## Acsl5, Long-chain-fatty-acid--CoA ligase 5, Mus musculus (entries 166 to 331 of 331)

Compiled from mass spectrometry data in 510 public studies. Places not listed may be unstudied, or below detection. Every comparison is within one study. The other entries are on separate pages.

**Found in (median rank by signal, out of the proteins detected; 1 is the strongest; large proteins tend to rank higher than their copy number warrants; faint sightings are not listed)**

* naive CD4+ T cells [#2000 of 3800 (3 studies, 1300 to 2100)]
* cerebral microvessels [#1600 of 2300 (1 study)]
* embryonic fibroblasts [#2700 of 6500 (17 studies, middle half 1900 to 3000)]
* activated splenocytes [#2400 of 5000 (1 study)]
* γδT17 cells [#2600 of 6100 (1 study)]
* bone marrow monocytes [#2200 of 4100 (1 study)]
* heart [#2700 of 6500 (3 studies, 1800 to 4800)]
* immortalized bone marrow-derived macrophages [#2400 of 5100 (3 studies, 2300 to 2500)]
* iKras PDAC cells [#2400 of 5100 (1 study)]
* kidney tubules [#2700 of 6100 (2 studies, 2400 to 2900)]
* large intestine [#3000 of 7300 (1 study)]
* aorta [#2300 of 4400 (3 studies, 1200 to 2900)]
* Pfa1 embryonic fibroblasts [#1800 of 2800 (1 study)]
* spinal cord neural stem cells [#2600 of 5400 (1 study)]
* mast cells [#2900 of 6600 (1 study)]
* cardiomyocytes [#2000 of 3200 (2 studies, 350 to 3700)]
* MEF cells [#2600 of 5100 (1 study)]
* NCU10K cells [#2200 of 3600 (1 study)]
* cortical thymic epithelial cells [#2000 of 2900 (1 study)]
* cerebral cortex [#3000 of 6800 (7 studies, 1600 to 4200)]
* primary myoblasts [#2600 of 5000 (2 studies, 1800 to 3500)]
* epididymal white adipose tissue [#2800 of 5500 (4 studies, 1800 to 3100)]
* diaphragm [#2900 of 6100 (1 study)]
* brain endothelial cells [#2800 of 5500 (3 studies, 1800 to 4300)]
* subcutaneous white adipose tissue [#3000 of 6100 (3 studies, 63 to 3100)]
* mIMCD-3 cells [#2800 of 5100 (2 studies, 2000 to 3500)]
* nucleus pulposus [#2600 of 4300 (1 study)]
* prefrontal cortex [#3000 of 5600 (4 studies, 2000 to 3100)]
* thalamus [#3800 of 8800 (1 study)]
* pancreas [#3500 of 7400 (2 studies, 3100 to 3900)]
* mesangial cells [#2400 of 3500 (1 study)]
* dorsal root ganglion [#3600 of 7900 (3 studies, 3300 to 4100)]
* glomerulus [#2600 of 4200 (3 studies, 2100 to 4200)]
* tendon [#2500 of 3600 (1 study)]
* brain [#3400 of 6700 (20 studies, middle half 2800 to 4200)]
* pancreatic islets [#3500 of 7200 (4 studies, 2200 to 4800)]
* B16 cells [#3100 of 5600 (1 study)]
* hippocampus [#3100 of 5500 (21 studies, middle half 2500 to 3900)]
* gonadal adipose tissue [#3400 of 6400 (1 study)]
* pericytes [#3000 of 5000 (1 study)]
* forebrain [#3700 of 7600 (1 study)]
* striatum [#3900 of 8300 (2 studies, 3800 to 3900)]
* GT1-7 cells [#2800 of 4200 (1 study)]
* heart left ventricle [#3100 of 5100 (2 studies, 2800 to 3500)]
* nucleus accumbens [#3200 of 5400 (1 study)]
* sciatic nerve [#3700 of 7000 (3 studies, 3700 to 4100)]
* pancreatic epithelial cells [#3300 of 5400 (1 study)]
* embryo head [#4000 of 7400 (1 study)]
* muscle stem cells [#3900 of 6900 (1 study)]
* cardiac outflow tract [#4000 of 6200 (1 study)]
* embryonic stem cells [#4100 of 6400 (1 study)]
* ovary [#4300 of 6900 (2 studies, 3400 to 5300)]
* posterior presomitic mesoderm [#4700 of 7400 (1 study)]
* anterior presomitic mesoderm [#4800 of 7500 (1 study)]
* somites [#5000 of 7500 (1 study)]
* primary neurons [#5600 of 9200 (1 study)]
* cortical neurons [#5900 of 8600 (1 study)]

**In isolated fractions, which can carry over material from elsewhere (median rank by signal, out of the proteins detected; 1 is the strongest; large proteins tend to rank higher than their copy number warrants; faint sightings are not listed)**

* intestine, integral membranes [#5 of 1900 (1 study)]
* intestinal organoids, mitochondria [#35 of 2700 (1 study)]
* primary hepatocytes, insoluble fraction [#100 of 2200 (1 study)]
* lung, integral membranes [#110 of 2200 (1 study)]
* liver, cytoplasm [#200 of 6600 (1 study)]
* liver, post-nuclear supernatant [#160 of 3800 (1 study)]
* liver, membranes [#230 of 3500 (1 study)]
* liver, nuclear extract [#410 of 6500 (1 study)]
* liver, mitochondria [#230 of 1600 (7 studies, 39 to 300)]
* prefrontal cortex, synaptic membranes [#360 of 3100 (1 study)]
* mesothelial cells, membranes [#530 of 6000 (1 study)]
* spleen, integral membranes [#330 of 2200 (1 study)]
* urinary bladder, integral membranes [#310 of 1800 (1 study)]
* brown adipose tissue, mitochondria [#290 of 1300 (4 studies, 100 to 520)]
* bone marrow, membranes [#820 of 8500 (1 study)]
* hippocampus, synaptic membranes [#480 of 2900 (1 study)]
* cerebellum, synaptic membranes [#490 of 3000 (1 study)]
* small intestinal epithelial cells, membranes [#790 of 6400 (1 study)]
* J774 macrophages, light membranes [#570 of 3100 (1 study)]
* liver, extracellular matrix [#560 of 2800 (1 study)]
* striatum, synaptic membranes [#580 of 3000 (1 study)]
* lung, extracellular vesicles [#660 of 3600 (1 study)]
* brain endothelial cells, extracellular vesicles [#820 of 4900 (1 study)]
* liver, nucleus [#650 of 2800 (1 study)]
* kidney, integral membranes [#520 of 1700 (1 study)]
* lung, nuclear extract [#1300 of 7400 (1 study)]
* brain microvessels, microvascular fragments [#1900 of 9100 (1 study)]
* C2C12 cells, cytoplasm [#2000 of 6900 (1 study)]
* cerebral cortex, synaptoneurosomes [#2300 of 8600 (1 study)]

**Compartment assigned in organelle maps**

* endoplasmic reticulum and golgi apparatus [E14TG2a cells]

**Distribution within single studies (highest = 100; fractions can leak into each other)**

* glomerular endothelial cells 100, podocytes 58, mesangial cells 47
* liver 100, kidney 10, brain 10
* intestinal villus 100, intestinal crypt (Paneth cell-enriched) 7, intestinal smooth muscle 6
* lung 100, kidney 55, spleen 27, thymus 18
* liver 100, kidney 17, brain 13
* small intestine 100, lung 94, liver 86, spleen 33, down to kidney 9
* paw skin 100, dorsal root ganglion 41, sciatic nerve 26, dorsal spinal cord 15
* fractions of neural stem cells: nucleus 100, whole 56, cytosol 28
* fractions of 4T1 cells: 2800 g pellet 100, large extracellular vesicles 72, blebbisomes 50, small extracellular vesicles 15, down to motile vesicles 12

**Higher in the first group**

* adipocyte-derived extracellular vesicles from epididymal white adipose tissue of male C57BL/6J mice, isolated by ultracentrifugation; obese vs lean mice, ultracentrifugation-isolated AdEVs: 2.6-fold (n=4)
* adipocyte-derived extracellular vesicles from epididymal white adipose tissue of male C57BL/6J mice, isolated by size-exclusion chromatography; obese vs lean mice, SEC-isolated AdEVs: 2.1-fold (n=4)
* crude mitochondrial fraction from brown adipose tissue of adult mice; cold (6 °C) for 3 days vs thermoneutrality (30 °C): quantified only in cold 3 d (n=3)
* crude mitochondrial fraction from brown adipose tissue of adult mice; cold (6 °C) for 7 days vs thermoneutrality (30 °C): quantified only in cold 7 d (n=3)
* EpCAM+ colonic epithelial cells sorted from distal colon of C57BL/6 mice; CRM12 C. rodentium-attached cells (6 dpi) vs uninfected: 1.3-fold (n=3)
* mouse embryonic stem cell-derived gastruloids; 48 h vs 0 h: quantified only in 48 h (n=3)
* hearts of mice; AAV wild-type Rbm20 vs PBS, in wild-type mice: 1.4-fold (n=4)
* mouse small intestinal organoids grown in culture; hymeglusin vs untreated control: 1.7-fold (n=3)
* mini-gut organoids grown from mouse Lgr5+ intestinal stem cells in Matrigel; differentiated enterocyte-like state (Wnt inhibition with IWP-2) vs crypt-like state (Wnt stimulation with CHIR99021): 4-fold (n=3)
* mini-gut organoids grown in Matrigel from mouse Lgr5+ intestinal stem cells; differentiated (Wnt inhibition, IWP-2) vs crypt-like (Wnt stimulation, CHIR99021): 4-fold (n=3)
* small intestinal organoids from VillinCreER T2 Cdk8 flox/flox Cdk19 knockout mice; 4-OHT-induced Cdk8 deletion (Cdk8/19 knockout) vs ethanol vehicle: 1.5-fold (n=3)
* kidney of C57BL/6J mice; 4 weeks vs 1 week of age: 2-fold (n=10)
* mitochondria isolated from liver of adult C3H/HeJ mice; DEN-induced tumor vs saline-treated liver: 2.3-fold (n=8)
* mitochondria isolated from liver of adult C3H/HeJ mice; DEN-induced tumor vs nontumor tissue of DEN-treated mice: 4.3-fold (n=9)
* liver of mice; Coasy ASO vs control ASO, both on CDAHFD: 1.6-fold (n=6)
* liver of female Lal-/- (lysosomal acid lipase-deficient) mice; lanifibranor (30 mg/kg, 21 days) vs vehicle: 2.7-fold (n=4)
* cytoplasmic fraction of livers from 3-month-old C57BL/6 mice; hepatocyte Atg7 knockout with p62 S351A vs control: 1.6-fold
* cytoplasmic fraction of livers from 3-month-old C57BL/6 mice; hepatocyte-specific Atg7 knockout vs control: 1.8-fold
* mouse macrophages in culture; Neisseria OMVs (50 µg/mL, 24 h) vs PBS: 3.5-fold (n=3)
* mouse embryonic fibroblast (MEF) cells; osmotic stress (sucrose 450 mosm/L, 24 h) vs control medium, both mock transfected: 2-fold (n=5)
* mouse embryonic fibroblast (MEF) cells; osmotic stress (sucrose 450 mosm/L, 24 h) vs control medium, both Bpgm knockdown: 1.7-fold (n=5)
* mouse NIH-3T3 fibroblasts; valinomycin vs vehicle: 2.7-fold (n=3)
* small intestinal crypts of young mice; dietary restriction vs ad libitum feeding: 1.8-fold (n=4)
* subcutaneous white adipose tissue of adult male C57BL/6 mice; high-fat diet vs control diet: 2.7-fold (n=6)
* subcutaneous white adipose tissue of adult male C57BL/6 mice; high-fat diet in low responders vs control diet: 2.2-fold (n=5)
* subcutaneous white adipose tissue of male C57BL/6J mice; cold (5 °C) vs thermoneutral (30 °C), 3 weeks: 10-fold (n=5)
* white adipose tissue of mice; 5% protein vs 20% protein diet, both high-carbohydrate, wild type: 4.1-fold (n=4)

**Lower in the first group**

* interscapular brown adipose tissue of mice; high-fat diet vs normal chow diet: 3.3-fold (n=4)
* brown adipose tissue of mice; 12 weeks high-fat diet vs chow diet, in wild type: 2-fold (n=4)
* 46C mouse embryonic stem cells; 2i + LIF medium vs serum + LIF medium: 1.8-fold (n=2)
* mouse embryonic stem cell-derived gastruloids; 96 h vs 0 h: quantified only in 0 h (n=3)
* mouse embryonic stem cell-derived gastruloids; 120 h vs 0 h: quantified only in 0 h (n=3)
* liver of C57BL/6N-background mice; Apc/Smad4 intestinal cancer cachexia vs wild-type littermates, females: 1.3-fold (n=2)
* livers of adult female mice after 24 h fasting; hepatocyte Tsc1 knockout with RagA GTP vs wild type: 1.5-fold (n=4)
* peptidisc membrane protein library from liver of mice; high-fat diet with ethanol in drinking water vs untreated: 1.7-fold (n=3)
* liver of mice; liver-specific Lonp1 knockout vs wild type: 1.7-fold (n=3)
* liver of male C57BL/6J mice; cold (5 °C) vs thermoneutral (30 °C), 3 weeks: 1.5-fold (n=8)
* back skin of adult mice; imiquimod with vehicle gel vs vehicle gel only: 2.5-fold (n=6)

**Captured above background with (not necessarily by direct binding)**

* streptavidin pull-downs of V5-FZD4-BioID from mouse bEnd.3 brain endothelial cells vs streptavidin pull-downs of GFP-BioID from mouse bEnd.3 brain endothelial cells; FZD4-BioID pull-down vs GFP-BioID pull-down: 3.3-fold (n=2)
* streptavidin pull-downs of biotinylated proteins from BV-2 mouse microglia expressing TurboID alone vs streptavidin pull-downs of biotinylated proteins from untransduced BV-2 mouse microglia; TurboID-expressing cells vs untransduced cells, both with biotin and PBS: quantified only in TurboID PBS (n=3)
* anti-FLAG pull-downs from Atg7 knockout mouse embryonic fibroblasts; ATG7(2) pull-down vs empty vector pull-down: 6.2-fold (n=3)
* anti-human alpha-1 antitrypsin immunoprecipitates from livers of male C57BL/6J mice; anti-Z-AAT immunoprecipitation in PiZ mice vs in wild-type mice: 2.6-fold (n=4)

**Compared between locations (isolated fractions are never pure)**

* extracellular vesicles from mouse 4T1 breast cancer cells; MoVes vs large EVs: 6.6-fold lower (n=3)
* Mus musculus; brain capillary fraction vs whole brain lysate: 2.1-fold higher (n=4)
* Mus musculus; isolated brain endothelial cells vs full brain tissue: 2.1-fold higher (n=4)
* Mus musculus; dorsal spinal cord vs dorsal root ganglia: 2.7-fold lower (n=6)
* Mus musculus; cranial vs spinal motor neurons, both untreated at 0 h: 1.9-fold higher (n=2)
* laser-capture microdissected regions of mouse small intestine; crypt region (Paneth cell-enriched) vs villi: 15-fold lower (n=3)
* Mus musculus; villi vs crypts, both pair-fed: 5-fold higher (n=7)
* Mus musculus nuclear extract; kidney vs liver, ZT4: 33-fold lower (n=3)
* Mus musculus nuclear extract; kidney vs liver, ZT7: 27-fold lower (n=3)
* Mus musculus nuclear extract; kidney vs liver, ZT10: 9.8-fold lower (n=3)
* Mus musculus; Lgr5-high cells vs Lgr5-low cells: 4.4-fold lower (n=12)
* Mus musculus; liver vs brain: 10-fold higher (n=2)
* Mus musculus; liver vs brain: 7.6-fold higher (n=2)
* Mus musculus; lung vs kidney: 1.5-fold higher (n=3)
* Mus musculus membranes; lung vs liver: 4.7-fold lower (n=3)
* Mus musculus nuclear extract; lung vs liver, ZT7: 2.3-fold lower (n=3)
* Mus musculus; mesangial cells vs endothelial cells: 2.1-fold lower (n=5)
* mouse neural stem cells; nucleus vs whole cell input: 1.8-fold higher (n=4)
* mouse neural stem cells; nucleus vs cytosol: 3.5-fold higher (n=4)
* Mus musculus; sorted mast cells vs total peritoneal exudate cells: 2.2-fold higher (n=6)
* Mus musculus; podocytes vs endothelial cells: 1.7-fold lower (n=5)
* Mus musculus; preCFU-E vs preMegE, both wild type: 1.6-fold higher (n=3)
* Mus musculus; epithelial cell-enriched fraction vs whole jejunum tissue: 2.8-fold higher (n=9)
* Mus musculus T-cell blasts; TIS vs parental cell lysate: 3.1-fold lower (n=3)
* Mus musculus T-cell blasts; exosomes vs parental cell lysate: 1.8-fold lower (n=3)
* Mus musculus T-cell blasts; exosomes vs parental cell lysate: 3.7-fold lower (n=3)
* Mus musculus; thymus vs spleen: 1.7-fold lower (n=3)

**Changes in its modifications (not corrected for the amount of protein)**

* Y69 phosphotyrosine (Q8JZR0): mouse NMuMG mammary epithelial cells stably expressing the indicated construct; Fgfr2 lacking exon 18 vs full-length Fgfr2: 2.1-fold lower (n=3)